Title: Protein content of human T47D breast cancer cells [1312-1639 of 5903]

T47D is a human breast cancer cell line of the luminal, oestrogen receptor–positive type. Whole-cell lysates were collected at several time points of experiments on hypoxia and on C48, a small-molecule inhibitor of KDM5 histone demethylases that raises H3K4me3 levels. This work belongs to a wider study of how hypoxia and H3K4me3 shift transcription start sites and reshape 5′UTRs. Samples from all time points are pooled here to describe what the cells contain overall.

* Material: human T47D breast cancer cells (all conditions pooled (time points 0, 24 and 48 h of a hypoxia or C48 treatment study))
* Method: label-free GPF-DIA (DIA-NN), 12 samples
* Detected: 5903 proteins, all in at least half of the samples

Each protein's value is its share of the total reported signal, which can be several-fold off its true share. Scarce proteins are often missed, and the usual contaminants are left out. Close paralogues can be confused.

Prostaglandin E synthase 2 (PTGES2): 0.012%; Tubulin gamma-1 chain (TUBG1): 0.012%; Protein Niban 2 (NIBAN2): 0.012%; Protein kinase C iota type (PRKCI): 0.012%; Protein scribble homolog (SCRIB): 0.012%; Thioredoxin-related transmembrane protein 2 (TMX2): 0.012%; SPRY domain-containing protein 4 (SPRYD4): 0.012%; Emerin (EMD): 0.012%; UTP--glucose-1-phosphate uridylyltransferase (UGP2): 0.012%.
2',5'-phosphodiesterase 12 (PDE12): 0.012%; Cyclin-dependent kinase 2 (CDK2): 0.012%; mRNA turnover protein 4 homolog (MRTO4): 0.012%; NEDD8-conjugating enzyme Ubc12 (UBE2M): 0.012%; Epidermal growth factor receptor substrate 15-like 1 (EPS15L1): 0.012%; Spectrin beta chain, non-erythrocytic 1 (SPTBN1): 0.012%; Splicing factor 3B subunit 6 (SF3B6): 0.012%; Clustered mitochondria protein homolog (CLUH): 0.012%; Small ribosomal subunit protein bS1m (MRPS28): 0.012%.
Probable ATP-dependent RNA helicase DDX27 (DDX27): 0.012%; NADH dehydrogenase [ubiquinone] 1 alpha subcomplex subunit 5 (NDUFA5): 0.012%; Epiplakin (EPPK1): 0.012%; Tyrosine-protein phosphatase non-receptor type 1 (PTPN1): 0.012%; Signal recognition particle subunit SRP72 (SRP72): 0.012%; Thiol S-methyltransferase TMT1A (TMT1A): 0.012%; Ubiquitin-associated protein 2-like (UBAP2L): 0.012%; Cleavage and polyadenylation specificity factor subunit 3 (CPSF3): 0.012%; Damage-control phosphatase ARMT1 (ARMT1): 0.012%.
Small ribosomal subunit protein uS7m (MRPS7): 0.012%; Large ribosomal subunit protein uL24m (MRPL24): 0.012%; ATP-dependent RNA helicase DDX18 (DDX18): 0.012%; Small ribosomal subunit protein mS22 (MRPS22): 0.012%; Deaminated glutathione amidase (NIT1): 0.012%; COP9 signalosome complex subunit 6 (COPS6): 0.012%; Nucleoside diphosphate kinase 3 (NME3): 0.012%; Transcription and mRNA export factor ENY2 (ENY2): 0.012%; BRO1 domain-containing protein BROX (BROX): 0.012%.
PHD finger-like domain-containing protein 5A (PHF5A): 0.012%; Transmembrane 9 superfamily member 3 (TM9SF3): 0.012%; Ribosome-binding protein 1 (RRBP1): 0.012%; Lysine-specific histone demethylase 1A (KDM1A): 0.012%; Mitochondrial-processing peptidase subunit beta (PMPCB): 0.012%; Importin subunit alpha-7 (KPNA6): 0.012%; PEST proteolytic signal-containing nuclear protein (PCNP): 0.012%; Serine/arginine-rich splicing factor 10 (SRSF10): 0.012%; Double-strand break repair protein MRE11 (MRE11): 0.012%.
Nuclear pore complex protein Nup205 (NUP205): 0.012%; DnaJ homolog subfamily A member 1 (DNAJA1): 0.012%; Small COPII coat GTPase SAR1B (SAR1B): 0.012%; Arfaptin-1 (ARFIP1): 0.012%; Protein O-GlcNAcase (OGA): 0.012%; Glutathione S-transferase theta-2 (GSTT2/GSTT2B): 0.012%; ATPase family AAA domain-containing protein 3A (ATAD3A): 0.012%; cAMP-dependent protein kinase catalytic subunit alpha (PRKACA): 0.012%; GTPase KRas (KRAS): 0.012%.
Prefoldin subunit 1 (PFDN1): 0.012%; Protein diaphanous homolog 1 (DIAPH1): 0.012%; Pre-mRNA-processing factor 40 homolog A (PRPF40A): 0.012%; LIM and cysteine-rich domains protein 1 (LMCD1): 0.012%; Torsin-1B (TOR1B): 0.012%; Adenylosuccinate synthetase isozyme 2 (ADSS2): 0.012%; PRA1 family protein 2 (PRAF2): 0.012%; Chromobox protein homolog 1 (CBX1): 0.012%; Peptidyl-tRNA hydrolase 2, mitochondrial (PTRH2): 0.012%.
ATP-dependent RNA helicase DHX29 (DHX29): 0.012%; DNA mismatch repair protein Msh2 (MSH2): 0.012%; Dynein light chain roadblock-type 1 (DYNLRB1): 0.012%; Ubiquitin-conjugating enzyme E2 C (UBE2C): 0.012%; Isopentenyl-diphosphate Delta-isomerase 1 (IDI1): 0.012%; Sorting nexin-3 (SNX3): 0.012%; Serine palmitoyltransferase 1 (SPTLC1): 0.012%; Transcription factor p65 (RELA): 0.012%; Signal recognition particle receptor subunit alpha (SRPRA): 0.012%.
NADH dehydrogenase [ubiquinone] iron-sulfur protein 7, mitochondrial (NDUFS7): 0.012%; Enoyl-CoA delta isomerase 2 (ECI2): 0.012%; N(G),N(G)-dimethylarginine dimethylaminohydrolase 1 (DDAH1): 0.011%; Translin (TSN): 0.011%; ERO1-like protein alpha (ERO1A): 0.011%; Sterol carrier protein 2 (SCP2): 0.011%; Ras-related protein Rab-5B (RAB5B): 0.011%; Nuclear pore complex protein Nup155 (NUP155): 0.011%; Cytosolic Fe-S cluster assembly factor NUBP1 (NUBP1): 0.011%.
Serine/threonine-protein kinase 24 (STK24): 0.011%; NudC domain-containing protein 2 (NUDCD2): 0.011%; Protein HEXIM1 (HEXIM1): 0.011%; Ras GTPase-activating protein-binding protein 2 (G3BP2): 0.011%; Transcription elongation regulator 1 (TCERG1): 0.011%; Secernin-1 (SCRN1): 0.011%; Cytochrome b-c1 complex subunit 8 (UQCRQ): 0.011%; Delta(14)-sterol reductase LBR (LBR): 0.011%; Intraflagellar transport protein 25 homolog (IFT25): 0.011%.
NADH dehydrogenase [ubiquinone] 1 alpha subcomplex subunit 10, mitochondrial (NDUFA10): 0.011%; Cell division cycle and apoptosis regulator protein 1 (CCAR1): 0.011%; Craniofacial development protein 1 (CFDP1): 0.011%; Protein farnesyltransferase/geranylgeranyltransferase type-1 subunit alpha (FNTA): 0.011%; Negative elongation factor E (NELFE): 0.011%; ATP-dependent RNA helicase DDX42 (DDX42): 0.011%; Proteasome adapter and scaffold protein ECM29 (ECPAS): 0.011%; Cytochrome b5 (CYB5A): 0.011%; Protein PAXX (PAXX): 0.011%.
Signal recognition particle subunit SRP54 (SRP54): 0.011%; Vacuolar protein sorting-associated protein 18 homolog (VPS18): 0.011%; H/ACA ribonucleoprotein complex subunit 1 (GAR1): 0.011%; Transmembrane protein 70, mitochondrial (TMEM70): 0.011%; Histone-binding protein RBBP4 (RBBP4): 0.011%; NHP2-like protein 1 (SNU13): 0.011%; Endoplasmic reticulum resident protein 44 (ERP44): 0.011%; GPI-anchor transamidase component PIGS (PIGS): 0.011%; Angio-associated migratory cell protein (AAMP): 0.011%.
Phosphopantothenate--cysteine ligase (PPCS): 0.011%; Ubiquitin carboxyl-terminal hydrolase isozyme L3 (UCHL3): 0.011%; 26S proteasome non-ATPase regulatory subunit 9 (PSMD9): 0.011%; Dynein axonemal assembly factor 5 (DNAAF5): 0.011%; Serine/threonine-protein phosphatase 6 regulatory subunit 3 (PPP6R3): 0.011%; Unconventional myosin-Vc (MYO5C): 0.011%; RNA-binding protein Musashi homolog 2 (MSI2): 0.011%; Protein tyrosine phosphatase type IVA 2 (PTP4A2): 0.011%; Leukocyte surface antigen CD47 (CD47): 0.011%.
Ras-related protein R-Ras (RRAS): 0.011%; Heat shock 70 kDa protein 14 (HSPA14): 0.011%; Peptidyl-prolyl cis-trans isomerase D (PPID): 0.011%; Apoptotic chromatin condensation inducer in the nucleus (ACIN1): 0.011%; Structural maintenance of chromosomes protein 1A (SMC1A): 0.011%; MICOS complex subunit MIC19 (CHCHD3): 0.011%; Hepatocyte growth factor-regulated tyrosine kinase substrate (HGS): 0.011%; Acyl-CoA-binding protein (DBI): 0.011%; LEM domain-containing protein 2 (LEMD2): 0.011%.
Succinate--CoA ligase [ADP/GDP-forming] subunit alpha, mitochondrial (SUCLG1): 0.011%; Kinesin light chain 2 (KLC2): 0.011%; Leucyl-cystinyl aminopeptidase (LNPEP): 0.011%; GPI-anchor transamidase component PIGU (PIGU): 0.011%; Proteasome assembly chaperone 1 (PSMG1): 0.011%; 2-hydroxyacyl-CoA lyase 2 (ILVBL): 0.011%; Replication protein A 32 kDa subunit (RPA2): 0.011%; Protein LSM12 (LSM12): 0.011%; DnaJ homolog subfamily C member 7 (DNAJC7): 0.011%.
Cleavage and polyadenylation specificity factor subunit 6 (CPSF6): 0.011%; Nucleobindin-2 (NUCB2): 0.011%; Small ribosomal subunit protein mS40 (MRPS18B): 0.011%; High mobility group protein HMG-I/HMG-Y (HMGA1): 0.011%; Pinin (PNN): 0.011%; CDK5 regulatory subunit-associated protein 3 (CDK5RAP3): 0.011%; Mannose-1-phosphate guanylyltransferase catalytic subunit beta (GMPPB): 0.011%; Phosphoenolpyruvate carboxykinase [GTP], mitochondrial (PCK2): 0.011%; GTP-binding protein 4 (GTPBP4): 0.011%.
Arpin (ARPIN): 0.011%; CCHC-type zinc finger nucleic acid binding protein (CNBP): 0.011%; Protein arginine N-methyltransferase 5 (PRMT5): 0.011%; Oligoribonuclease, mitochondrial (REXO2): 0.011%; Signal transducer and activator of transcription 3 (STAT3): 0.011%; Aminoacylase-1 (ACY1): 0.011%; Vacuolar protein sorting-associated protein 45 (VPS45): 0.011%; Nardilysin (NRDC): 0.011%; HLA class I histocompatibility antigen, B alpha chain (HLA-B): 0.011%.
Protein flightless-1 homolog (FLII): 0.011%; DNA-directed RNA polymerases I, II, and III subunit RPABC1 (POLR2E): 0.011%; Serine/threonine-protein phosphatase 2A 55 kDa regulatory subunit B alpha isoform (PPP2R2A): 0.011%; Diphosphomevalonate decarboxylase (MVD): 0.011%; Long-chain-fatty-acid--CoA ligase 1 (ACSL1): 0.011%; Tropomodulin-3 (TMOD3): 0.011%; Cytoplasmic dynein 1 light intermediate chain 2 (DYNC1LI2): 0.011%; ATP-binding cassette sub-family D member 3 (ABCD3): 0.011%; U6 snRNA-associated Sm-like protein LSm8 (LSM8): 0.011%.
Corrinoid adenosyltransferase MMAB (MMAB): 0.011%; Wolframin (WFS1): 0.011%; Inactive hydroxysteroid dehydrogenase-like protein 1 (HSDL1): 0.011%; Mitochondrial import receptor subunit TOM20 homolog (TOMM20): 0.011%; Transcription elongation factor SPT6 (SUPT6H): 0.011%; Amidophosphoribosyltransferase (PPAT): 0.011%; C-terminal-binding protein 1 (CTBP1): 0.011%; Prostaglandin reductase 2 (PTGR2): 0.011%; NADH dehydrogenase [ubiquinone] 1 alpha subcomplex subunit 9, mitochondrial (NDUFA9): 0.011%.
Plakophilin-3 (PKP3): 0.011%; Inactive C-alpha-formylglycine-generating enzyme 2 (SUMF2): 0.011%; Cytochrome c oxidase subunit 1 (MT-CO1): 0.011%; DNA polymerase delta catalytic subunit (POLD1): 0.011%; Ergosterol biosynthetic protein 28 homolog (ERG28): 0.011%; Serine palmitoyltransferase 2 (SPTLC2): 0.011%; Kinetochore-associated protein 1 (KNTC1): 0.011%; Large ribosomal subunit protein mL55 (MRPL55): 0.011%; Beta-arrestin-1 (ARRB1): 0.011%.
SNW domain-containing protein 1 (SNW1): 0.011%; Protein SGT1 homolog (SUGT1): 0.011%; Acyl-protein thioesterase 2 (LYPLA2): 0.01%; Exosome complex component RRP4 (EXOSC2): 0.01%; Endoribonuclease LACTB2 (LACTB2): 0.01%; Prolyl endopeptidase (PREP): 0.01%; DNA topoisomerase 2-beta (TOP2B): 0.01%; ER membrane protein complex subunit 1 (EMC1): 0.01%; Epithelial splicing regulatory protein 2 (ESRP2): 0.01%.
Lysosomal Pro-X carboxypeptidase (PRCP): 0.01%; Protein lin-7 homolog C (LIN7C): 0.01%; Large ribosomal subunit protein uL22m (MRPL22): 0.01%; Dihydrofolate reductase (DHFR): 0.01%; AP-3 complex subunit delta-1 (AP3D1): 0.01%; Stromal membrane-associated protein 1 (SMAP1): 0.01%; Vacuolar protein sorting-associated protein VTA1 homolog (VTA1): 0.01%; Mitochondrial import receptor subunit TOM40 homolog (TOMM40): 0.01%; Phosphoserine phosphatase (PSPH): 0.01%.
Small ribosomal subunit protein uS2m (MRPS2): 0.01%; WD repeat-containing protein 55 (WDR55): 0.01%; Serine--tRNA ligase, cytoplasmic (SARS1): 0.01%; Transmembrane protein 43 (TMEM43): 0.01%; Tyrosine--tRNA ligase, mitochondrial (YARS2): 0.01%; DNA-directed RNA polymerases I and III subunit RPAC1 (POLR1C): 0.01%; ATPase WRNIP1 (WRNIP1): 0.01%; Lipoma-preferred partner (LPP): 0.01%; Epidermal growth factor receptor kinase substrate 8-like protein 1 (EPS8L1): 0.01%.
Heterogeneous nuclear ribonucleoprotein U-like protein 1 (HNRNPUL1): 0.01%; Superoxide dismutase [Mn], mitochondrial (SOD2): 0.01%; Negative elongation factor C/D (NELFCD): 0.01%; Coronin-1C (CORO1C): 0.01%; Pyridoxine-5'-phosphate oxidase (PNPO): 0.01%; Membrane-associated progesterone receptor component 2 (PGRMC2): 0.01%; Pyrroline-5-carboxylate reductase 3 (PYCR3): 0.01%; Partner of Y14 and mago (PYM1): 0.01%; GTPase Era, mitochondrial (ERAL1): 0.01%.
Tyrosine-protein phosphatase non-receptor type 11 (PTPN11): 0.01%; Structural maintenance of chromosomes protein 3 (SMC3): 0.01%; CWF19-like protein 1 (CWF19L1): 0.01%; Glutamate-rich WD repeat-containing protein 1 (GRWD1): 0.01%; RCC1-like G exchanging factor-like protein (RCC1L): 0.01%; RNA-binding protein 12 (RBM12): 0.01%; Sorting nexin-5 (SNX5): 0.01%; Replication protein A 14 kDa subunit (RPA3): 0.01%; Vasodilator-stimulated phosphoprotein (VASP): 0.01%.
Thymidine kinase, cytosolic (TK1): 0.01%; WD40 repeat-containing protein SMU1 (SMU1): 0.01%; Mitochondrial import inner membrane translocase subunit TIM50 (TIMM50): 0.01%; Neurolysin, mitochondrial (NLN): 0.01%; Nck-associated protein 1 (NCKAP1): 0.01%; U6 snRNA-associated Sm-like protein LSm2 (LSM2): 0.01%; Heat shock 70 kDa protein 4L (HSPA4L): 0.01%; Protein HTATIP2 (HTATIP2): 0.01%; Cytoplasmic FMR1-interacting protein 1 (CYFIP1): 0.01%.
Alpha-mannosidase 2 (MAN2A1): 0.01%; Glyoxalase domain-containing protein 4 (GLOD4): 0.0099%; Ribosome biogenesis protein BRX1 homolog (BRIX1): 0.0099%; Clathrin interactor 1 (CLINT1): 0.0099%; Dual specificity mitogen-activated protein kinase kinase 1 (MAP2K1): 0.0099%; Junctional adhesion molecule A (F11R): 0.0099%; CCA tRNA nucleotidyltransferase 1, mitochondrial (TRNT1): 0.0099%; Myosin-10 (MYH10): 0.0099%; Glutathione synthetase (GSS): 0.0099%.
Translocation protein SEC63 homolog (SEC63): 0.0099%; Endoplasmic reticulum-Golgi intermediate compartment protein 1 (ERGIC1): 0.0099%; Tubulin-folding cofactor B (TBCB): 0.0099%; Ubiquitin carboxyl-terminal hydrolase 7 (USP7): 0.0098%; Pyruvate dehydrogenase protein X component, mitochondrial (PDHX): 0.0098%; DNA repair protein RAD50 (RAD50): 0.0098%; Splicing factor 45 (RBM17): 0.0098%; Oxaloacetate tautomerase FAHD1, mitochondrial (FAHD1): 0.0098%; NADH dehydrogenase [ubiquinone] 1 beta subcomplex subunit 8, mitochondrial (NDUFB8): 0.0098%.
Probable thioesterase PNKD (PNKD): 0.0098%; Rab GTPase-binding effector protein 1 (RABEP1): 0.0098%; Glycerol-3-phosphate dehydrogenase 1-like protein (GPD1L): 0.0098%; Mitochondrial import receptor subunit TOM34 (TOMM34): 0.0098%; Proteasome assembly chaperone 2 (PSMG2): 0.0098%; Polyglutamine-binding protein 1 (PQBP1): 0.0098%; Kynurenine--oxoglutarate transaminase 3 (KYAT3): 0.0098%; Prefoldin subunit 4 (PFDN4): 0.0098%; Splicing factor 3A subunit 3 (SF3A3): 0.0097%.
E3 ubiquitin-protein ligase BRE1A (RNF20): 0.0097%; Protein cholesin (CHLSN): 0.0097%; Small ribosomal subunit protein mS25 (MRPS25): 0.0097%; Phosphomannomutase 2 (PMM2): 0.0097%; DNA mismatch repair protein Msh6 (MSH6): 0.0097%; Protein transport protein Sec23A (SEC23A): 0.0097%; Cleavage stimulation factor subunit 3 (CSTF3): 0.0097%; Ubiquitin-like-conjugating enzyme ATG3 (ATG3): 0.0097%; Inositol 1,4,5-trisphosphate-gated calcium channel ITPR3 (ITPR3): 0.0097%.
TP53-binding protein 1 (TP53BP1): 0.0097%; Shootin-1 (SHTN1): 0.0097%; DNA (cytosine-5)-methyltransferase 1 (DNMT1): 0.0097%; Nuclear RNA export factor 1 (NXF1): 0.0097%; Small ribosomal subunit protein mS23 (MRPS23): 0.0097%; GH3 domain-containing protein (GHDC): 0.0097%; m7GpppX diphosphatase (DCPS): 0.0096%; Heme oxygenase 2 (HMOX2): 0.0096%; Anamorsin (CIAPIN1): 0.0096%.
AP-3 complex subunit mu-1 (AP3M1): 0.0096%; EH domain-containing protein 4 (EHD4): 0.0096%; Protein NCBP2AS2 (NCBP2AS2): 0.0096%; Coiled-coil domain-containing protein 124 (CCDC124): 0.0096%; Calcium-regulated heat-stable protein 1 (CARHSP1): 0.0096%; Glutaredoxin-3 (GLRX3): 0.0096%; cAMP-dependent protein kinase type I-alpha regulatory subunit (PRKAR1A): 0.0095%; BOS complex subunit NOMO1 (NOMO1): 0.0095%; Mitochondrial inner membrane m-AAA protease component AFG3L2 (AFG3L2): 0.0095%.
Cathepsin Z (CTSZ): 0.0095%; F-box-like/WD repeat-containing protein TBL1XR1 (TBL1XR1): 0.0095%; CDGSH iron-sulfur domain-containing protein 1 (CISD1): 0.0095%; Nuclear pore complex protein Nup133 (NUP133): 0.0095%; ATPase inhibitor, mitochondrial (ATP5IF1): 0.0095%; ORM1-like protein 2 (ORMDL2): 0.0095%; Exocyst complex component 3 (EXOC3): 0.0095%; Cytochrome c oxidase subunit 7B, mitochondrial (COX7B): 0.0095%; Chromobox protein homolog 5 (CBX5): 0.0095%.
Prenylcysteine oxidase 1 (PCYOX1): 0.0095%; Synaptophysin-like protein 1 (SYPL1): 0.0094%; Endophilin-B2 (SH3GLB2): 0.0094%; LRP chaperone MESD (MESD): 0.0094%; BOS complex subunit NCLN (NCLN): 0.0094%; Brefeldin A-inhibited guanine nucleotide-exchange protein 1 (ARFGEF1): 0.0094%; CD2-associated protein (CD2AP): 0.0094%; 5'-nucleotidase domain-containing protein 2 (NT5DC2): 0.0094%; Fructose-1,6-bisphosphatase 1 (FBP1): 0.0094%.
Large ribosomal subunit protein uL10m (MRPL10): 0.0093%; Glutathione S-transferase LANCL1 (LANCL1): 0.0093%; Developmentally-regulated GTP-binding protein 2 (DRG2): 0.0093%; Protein SEC13 homolog (SEC13): 0.0093%; Lysophosphatidylserine lipase ABHD12 (ABHD12): 0.0093%; Annexin A9 (ANXA9): 0.0093%; Myb-binding protein 1A (MYBBP1A): 0.0093%; ER membrane protein complex subunit 3 (EMC3): 0.0093%; BAR/IMD domain-containing adapter protein 2 (BAIAP2): 0.0093%.
DNA repair protein XRCC1 (XRCC1): 0.0093%; Host cell factor 1 (HCFC1): 0.0093%; Scaffold attachment factor B2 (SAFB2): 0.0093%; Vacuolar protein-sorting-associated protein 25 (VPS25): 0.0093%; Metastasis-associated protein MTA2 (MTA2): 0.0093%; Palmitoyl-protein thioesterase 1 (PPT1): 0.0093%; Diphosphoinositol polyphosphate phosphohydrolase 2 (NUDT4): 0.0093%; Serine/threonine-protein phosphatase 4 catalytic subunit (PPP4C): 0.0093%; Ubiquitin-like modifier-activating enzyme 6 (UBA6): 0.0093%.
2',3'-cyclic-nucleotide 3'-phosphodiesterase (CNP): 0.0093%; NADH-ubiquinone oxidoreductase 75 kDa subunit, mitochondrial (NDUFS1): 0.0092%; DnaJ homolog subfamily C member 8 (DNAJC8): 0.0092%; Ubiquitin-fold modifier 1 (UFM1): 0.0092%.